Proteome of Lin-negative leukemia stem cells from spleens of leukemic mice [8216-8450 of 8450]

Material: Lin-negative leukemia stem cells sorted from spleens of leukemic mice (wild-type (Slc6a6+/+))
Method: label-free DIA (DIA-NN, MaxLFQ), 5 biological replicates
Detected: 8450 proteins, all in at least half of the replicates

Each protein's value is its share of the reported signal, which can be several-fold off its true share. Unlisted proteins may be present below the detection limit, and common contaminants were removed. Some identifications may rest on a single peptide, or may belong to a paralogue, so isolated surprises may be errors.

| gene | protein name | amount (ppm) |
| --- | --- | --- |
| Ankrd12 | Ankyrin repeat domain 12 | 1.6 |
| Kiz | Centrosomal protein kizuna | 1.6 |
| Mzb1 | Marginal zone B- and B1-cell-specific protein | 1.6 |
| Zfp397 | Zinc finger protein 397 | 1.6 |
| Gimap8 | GTPase IMAP family member 8 | 1.6 |
| Trak2 | Trafficking protein, kinesin-binding 2 | 1.6 |
| Rwdd2a | RWD domain-containing protein 2A | 1.6 |
| Hspa12b | Heat shock 70 kDa protein 12B | 1.6 |
| Tubd1 | Tubulin delta chain | 1.5 |
| Gnaq | Guanine nucleotide-binding protein G(q) subunit alpha | 1.5 |
| Epb41l5 | Band 4.1-like protein 5 | 1.5 |
| Cd14 | Monocyte differentiation antigen CD14 | 1.5 |
| Ephx1 | Epoxide hydrolase 1 | 1.5 |
| Tnfrsf8 | Tumor necrosis factor receptor superfamily member 8 | 1.5 |
| Cdc25c | M-phase inducer phosphatase 3 | 1.5 |
| Zfp280b | Zinc finger protein 280B | 1.5 |
| Dpf3 | Zinc finger protein DPF3 | 1.5 |
| Camkk1 | Calcium/calmodulin-dependent protein kinase kinase 1 | 1.5 |
| Atg14 | Beclin 1-associated autophagy-related key regulator | 1.5 |
| Naif1 | Nuclear apoptosis-inducing factor 1 | 1.5 |
| Plpp5 | Phospholipid phosphatase 5 | 1.5 |
| Cracr2a | EF-hand calcium-binding domain-containing protein 4B | 1.5 |
| Ehd2 | EH domain-containing protein 2 | 1.5 |
| Dnajb9 | DnaJ homolog subfamily B member 9 | 1.5 |
| Zfp358 | Zinc finger protein 358 | 1.5 |
| Sp4 | Transcription factor Sp4 | 1.5 |
| Pacs2 | Phosphofurin acidic cluster sorting protein 2 | 1.5 |
| Col4a2 | Collagen alpha-2(IV) chain | 1.5 |
| Ppic | Peptidyl-prolyl cis-trans isomerase C | 1.5 |
| Znf271 | Zinc finger protein 271 | 1.5 |
| Znf142 | Zinc finger protein 142 | 1.5 |
| Ccdc18 | Coiled-coil domain-containing protein 18 | 1.5 |
| Iftap | Intraflagellar transport-associated protein | 1.5 |
| Tdrkh | Tudor and KH domain-containing protein | 1.4 |
| Ifi204 | Interferon-activable protein 204 | 1.4 |
| Acot1 | Acyl-coenzyme A thioesterase 1 | 1.4 |
| Xaf1 | XIAP-associated factor 1 | 1.4 |
| Klhdc10 | Kelch domain-containing protein 10 | 1.4 |
| Ifi207 | Interferon-activated gene 207 | 1.4 |
| Vgll4 | Transcription cofactor vestigial-like protein 4 | 1.4 |
| Snx25 | Sorting nexin-25 | 1.4 |
| Pkp4 | Plakophilin-4 | 1.4 |
| Ptk7 | Inactive tyrosine-protein kinase 7 | 1.4 |
| Kbtbd11 | Kelch repeat and BTB domain-containing protein 11 | 1.4 |
| Ptgis | Prostacyclin synthase | 1.4 |
| Amer1 | APC membrane recruitment protein 1 | 1.4 |
| Cep164 | Centrosomal protein of 164 kDa | 1.4 |
| Snx7 | Sorting nexin-7 | 1.4 |
| Ctsh | Pro-cathepsin H | 1.4 |
| Zfp874b | Regulator of sex-limitation candidate 16 | 1.4 |
| Il4r | Interleukin-4 receptor subunit alpha | 1.4 |
| Kcnk5 | Potassium channel TASK2 | 1.4 |
| Hoxa10 | Homeobox protein Hox-A10 | 1.4 |
| Kat2b | Histone acetyltransferase KAT2B | 1.4 |
| Tgfbi | Transforming growth factor-beta-induced protein ig-h3 | 1.4 |
| Znf146 | Zinc finger protein OZF | 1.4 |
| Basp1 | Brain acid soluble protein 1 | 1.4 |
| Paqr4 | Progestin and adipoQ receptor family member 4 | 1.4 |
| Atg4c | Cysteine protease ATG4C | 1.4 |
| Gpt2 | Alanine aminotransferase 2 | 1.4 |
| Ccnf | Cyclin-F | 1.4 |
| Zbtb25 | Zinc finger and BTB domain-containing 25 | 1.4 |
| Snx16 | Sorting nexin-16 | 1.4 |
| Mgat4a | Alpha-1,3-mannosyl-glycoprotein 4-beta-N-acetylglucosaminyltransferase A | 1.4 |
| Gbp9 | Guanylate-binding protein 9 | 1.4 |
| Lmcd1 | LIM and cysteine-rich domains protein 1 | 1.4 |
| Pif1 | ATP-dependent DNA helicase PIF1 | 1.4 |
| Pdik1l | Serine/threonine-protein kinase PDIK1L | 1.4 |
| Maml1 | Mastermind-like protein 1 | 1.4 |
| Fbxo10 | F-box only protein 10 | 1.4 |
| Rundc1 | RUN domain-containing protein 1 | 1.4 |
| Relb | Transcription factor RelB | 1.4 |
| Gpc1 | Glypican-1 | 1.3 |
| Slain1 | SLAIN motif-containing protein 1 | 1.3 |
| Mrc1 | Macrophage mannose receptor 1 | 1.3 |
| Ttc39c | Tetratricopeptide repeat protein 39C | 1.3 |
| Troap | Tastin | 1.3 |
| Med22 | Mediator of RNA polymerase II transcription subunit 22 | 1.3 |
| Igf2bp3 | Insulin-like growth factor 2 mRNA-binding protein 3 | 1.3 |
| Cdr2 | Cerebellar degeneration-related protein 2 | 1.3 |
| Invs | Inversin | 1.3 |
| Q8K2W9 | Uncharacterized protein C14orf93 homolog | 1.3 |
| Kif1c | Kinesin-like protein KIF1C | 1.3 |
| Phactr2 | Phosphatase and actin regulator | 1.3 |
| Plaat3 | Phospholipase A and acyltransferase 3 | 1.3 |
| H2-Q7 | H-2 class I histocompatibility antigen, Q7 alpha chain | 1.3 |
| Med31 | Mediator of RNA polymerase II transcription subunit 31 | 1.3 |
| Sh2d4a | SH2 domain-containing protein 4A | 1.3 |
| Stap2 | Signal-transducing adaptor protein 2 | 1.3 |
| Znf518b | Zinc finger protein 518B | 1.3 |
| Kiaa1328 | Protein hinderin | 1.3 |
| Tinagl1 | Tubulointerstitial nephritis antigen-like | 1.3 |
| Usp18 | Ubl carboxyl-terminal hydrolase 18 | 1.3 |
| Itga1 | Integrin alpha-1 | 1.3 |
| Grb10 | Growth factor receptor-bound protein 10 | 1.3 |
| Tnfrsf21 | Tumor necrosis factor receptor superfamily member 21 | 1.3 |
| Zfp101 | Zinc finger protein 101 | 1.3 |
| Mbnl2 | Muscleblind-like protein 2 | 1.3 |
| Lilrb4b | Leukocyte immunoglobulin-like receptor subfamily B member 4B | 1.3 |
| Slc20a2 | Sodium-dependent phosphate transporter 2 | 1.3 |
| Sowahc | Ankyrin repeat domain-containing protein SOWAHC | 1.3 |
| Satb1 | DNA-binding protein SATB1 | 1.2 |
| Crybg3 | Beta/gamma crystallin domain-containing protein 3 | 1.2 |
| Tchp | Trichoplein keratin filament-binding protein | 1.2 |
| Pias3 | E3 SUMO-protein ligase PIAS3 | 1.2 |
| Zswim3 | Zinc finger SWIM domain-containing protein 3 | 1.2 |
| Dbn1 | Drebrin | 1.2 |
| Znf316 | Zinc finger protein 316 | 1.2 |
| Igsf6 | Immunoglobulin superfamily member 6 | 1.2 |
| Gm10778 | Predicted gene 10778 | 1.2 |
| Plekha1 | Pleckstrin homology domain-containing family A member 1 | 1.2 |
| Rab20 | Ras-related protein Rab-20 | 1.2 |
| Gtdc1 | tRNA-queuosine alpha-mannosyltransferase | 1.2 |
| Mark4 | MAP/microtubule affinity-regulating kinase 4 | 1.2 |
| Arhgef39 | Rho guanine nucleotide exchange factor 39 | 1.2 |
| Ankrd16 | Ankyrin repeat domain-containing protein 16 | 1.2 |
| Mast2 | Microtubule-associated serine/threonine-protein kinase 2 | 1.2 |
| Rsc1a1 | Regulatory solute carrier protein family 1 member 1 | 1.2 |
| Fcrla | Fc receptor-like A | 1.2 |
| Adcy9 | Adenylate cyclase type 9 | 1.2 |
| Bmx | Cytoplasmic tyrosine-protein kinase BMX | 1.2 |
| Smtn | Smoothelin | 1.2 |
| Trim30a | Tripartite motif-containing protein 30A | 1.2 |
| Ablim1 | Actin-binding LIM protein 1 | 1.2 |
| Txndc16 | Thioredoxin domain-containing protein 16 | 1.2 |
| Ssh1 | Protein phosphatase Slingshot homolog 1 | 1.2 |
| Abcg3 | ATP-binding cassette sub-family G member 3 | 1.1 |
| Ankrd9 | Ankyrin repeat domain-containing protein 9 | 1.1 |
| Pld1 | Phospholipase D1 | 1.1 |
| Susd5 | Sushi domain-containing 5 | 1.1 |
| Ahsp | Alpha-hemoglobin-stabilizing protein | 1.1 |
| Fam83d | Protein FAM83D | 1.1 |
| Tent4a | Terminal nucleotidyltransferase 4A | 1.1 |
| Gapt | Protein GAPT | 1.1 |
| Nxpe4 | NXPE family member 4 | 1.1 |
| Stk35 | Serine/threonine-protein kinase 35 | 1.1 |
| Tmem268 | Transmembrane protein 268 | 1.1 |
| Slc22a21/Slc22a5 | Solute carrier family 22 member 21 | 1.1 |
| Zfp493 | Zinc finger protein 493 | 1.1 |
| Tnfrsf1b | Tumor necrosis factor receptor superfamily member 1B | 1.1 |
| Snx10 | Sorting nexin-10 | 1.1 |
| Dock7 | Dedicator of cytokinesis protein 7 | 1.1 |
| Crebzf | CREB/ATF bZIP transcription factor | 1.1 |
| Usp12 | Ubiquitin carboxyl-terminal hydrolase 12 | 1.1 |
| Cdc25a | M-phase inducer phosphatase 1 | 1.1 |
| Iglc2 | Ig lambda-2 chain C region | 1.1 |
| Agap1 | Arf-GAP with GTPase, ANK repeat and PH domain-containing protein 1 | 1.1 |
| Phlpp2 | PH domain leucine-rich repeat-containing protein phosphatase 2 | 1.1 |
| Cdkn2d | Cyclin-dependent kinase 4 inhibitor D | 1.1 |
| Gipc2 | PDZ domain-containing protein GIPC2 | 1.1 |
| Kcnq5 | Potassium voltage-gated channel subfamily KQT member 5 | 1.1 |
| Q3UJC8 | Uncharacterized protein C5orf34 homolog | 1.1 |
| Cpap | Centrosomal P4.1-associated protein | 1 |
| Wwp1 | NEDD4-like E3 ubiquitin-protein ligase WWP1 | 1 |
| Zfp748 | Zinc finger protein 748 | 1 |
| Olfml2b | Olfactomedin-like protein 2B | 1 |
| Plau | Urokinase-type plasminogen activator | 1 |
| Iigp1 | Interferon-inducible GTPase 1 | 1 |
| Adck2 | Uncharacterized aarF domain-containing protein kinase 2 | 1 |
| Ppm1m | Protein phosphatase 1M | 1 |
| Zfp960 | Zinc finger protein 97 | 1 |
| Col6a2 | Collagen alpha-2(VI) chain | 1 |
| Cep170b | Centrosomal protein of 170 kDa protein B | 1 |
| Egr1 | Early growth response protein 1 | 1 |
| Zbtb34 | Zinc finger and BTB domain-containing 34 | 1 |
| Hmga2 | High mobility group protein HMGI-C | 1 |
| Map6 | Microtubule-associated protein 6 | 0.99 |
| Midn | Midnolin | 0.99 |
| Nus1 | Dehydrodolichyl diphosphate synthase complex subunit Nus1 | 0.98 |
| Mphosph9 | M-phase phosphoprotein 9 | 0.98 |
| Gab1 | GRB2-associated-binding protein 1 | 0.97 |
| Lrrk2 | Leucine-rich repeat serine/threonine-protein kinase 2 | 0.97 |
| Ankle1 | Ankyrin repeat and LEM domain-containing protein 1 | 0.97 |
| Raph1 | Ras association (RalGDS/AF-6) and pleckstrin homology domains 1 | 0.97 |
| PcgF3 | Polycomb group RING finger protein 3 | 0.97 |
| Iqsec2 | IQ motif and SEC7 domain-containing protein 2 | 0.96 |
| Jakmip1 | Janus kinase and microtubule-interacting protein 1 | 0.95 |
| Fmo2 | Dimethylaniline monooxygenase [N-oxide-forming] 2 | 0.95 |
| Tesk2 | Dual specificity testis-specific protein kinase 2 | 0.95 |
| Tmcc1 | Transmembrane and coiled-coil domains protein 1 | 0.94 |
| Prkab2 | 5'-AMP-activated protein kinase subunit beta-2 | 0.94 |
| Znf513 | Zinc finger protein 513 | 0.94 |
| Snca | Alpha-synuclein | 0.94 |
| Gstm2 | Glutathione S-transferase Mu 2 | 0.93 |
| Dock6 | Dedicator of cytokinesis protein 6 | 0.92 |
| Tnrc18 | Trinucleotide repeat-containing gene 18 protein | 0.91 |
| Abhd2 | Monoacylglycerol lipase ABHD2 | 0.91 |
| Serf1 | Small EDRK-rich factor 1 | 0.9 |
| Scarf1 | Scavenger receptor class F member 1 | 0.9 |
| Unkl | Putative E3 ubiquitin-protein ligase UNKL | 0.9 |
| Tmem141 | Transmembrane protein 141 | 0.89 |
| Pimreg | Protein PIMREG | 0.87 |
| Uchl1 | Ubiquitin carboxyl-terminal hydrolase isozyme L1 | 0.87 |
| Zscan26 | Zinc finger and SCAN domain-containing protein 26 | 0.86 |
| Lgmn | Legumain | 0.86 |
| Luzp1 | Leucine zipper protein 1 | 0.85 |
| Ston2 | Stonin-2 | 0.85 |
| Fbxo31 | F-box only protein 31 | 0.85 |
| Cgrrf1 | Cell growth regulator with RING finger domain protein 1 | 0.84 |
| Zbtb7b | Zinc finger and BTB domain-containing protein 7B | 0.83 |
| Xrcc2 | DNA repair protein XRCC2 | 0.82 |
| Cd5l | CD5 antigen-like | 0.82 |
| Pkhd1l1 | Fibrocystin-L | 0.81 |
| Hyls1 | Centriolar and ciliogenesis-associated protein HYLS1 | 0.8 |
| Zfp395 | Zinc finger protein 395 | 0.8 |
| Zfp54 | Zinc finger protein 54 | 0.79 |
| Stxbp4 | Syntaxin-binding protein 4 | 0.79 |
| Katnip | Katanin-interacting protein | 0.78 |
| Nedd9 | Enhancer of filamentation 1 | 0.77 |
| Epb41l3 | Band 4.1-like protein 3 | 0.76 |
| Slc5a3 | Sodium/myo-inositol cotransporter | 0.75 |
| Filip1l | Filamin A-interacting protein 1-like | 0.75 |
| Arl4a | ADP-ribosylation factor-like protein 4A | 0.75 |
| Axl | Tyrosine-protein kinase receptor UFO | 0.74 |
| Pkn3 | Serine/threonine-protein kinase N3 | 0.74 |
| 9130019O22Rik | RIKEN cDNA 9130019O22 gene | 0.74 |
| Clcn6 | H(+)/Cl(-) exchange transporter 6 | 0.73 |
| Kiaa0513 | Uncharacterized protein KIAA0513 | 0.73 |
| Six5 | Homeobox protein SIX5 | 0.72 |
| Tifa | TRAF-interacting protein with FHA domain-containing protein A | 0.71 |
| Anks3 | Ankyrin repeat and SAM domain-containing protein 3 | 0.71 |
| Bcam | Basal cell adhesion molecule | 0.7 |
| Wwc2 | Protein WWC2 | 0.7 |
| Camk2d | Calcium/calmodulin-dependent protein kinase type II subunit delta | 0.69 |
| Marchf8 | E3 ubiquitin-protein ligase MARCHF8 | 0.68 |
| Fbrsl1 | Fibrosin-like 1 | 0.68 |
| Cipc | CLOCK-interacting pacemaker | 0.66 |
| Znf629 | Zinc finger protein 629 | 0.66 |
| Zbed3 | Zinc finger BED domain-containing protein 3 | 0.65 |
| Rell1 | RELT-like protein 1 | 0.64 |
| Xbp1 | X-box-binding protein 1 | 0.63 |
| Zbtb24 | Zinc finger and BTB domain-containing protein 24 | 0.51 |
| Akap12 | A-kinase anchor protein 12 | 0.47 |
| Acvr1b | Activin receptor type-1B | 0.44 |
| Cavin2 | Caveolae-associated protein 2 | 0.38 |